# Danio rerio cplx2 – Complexin 2 [E7FBR8]

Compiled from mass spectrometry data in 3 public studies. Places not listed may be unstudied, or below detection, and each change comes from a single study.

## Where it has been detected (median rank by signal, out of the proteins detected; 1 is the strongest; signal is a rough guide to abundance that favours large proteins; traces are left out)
* larval trunk: no. 670 of 5700 (1 study)
* eye: no. 1000 of 2700 (1 study)

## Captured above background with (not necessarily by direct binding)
* BONCAT (DBCO-agarose click) pull-downs from whole zebrafish larvae; AHA-labeled (4 mM, 48 h) vs unlabeled control: 4.3-fold (n=3)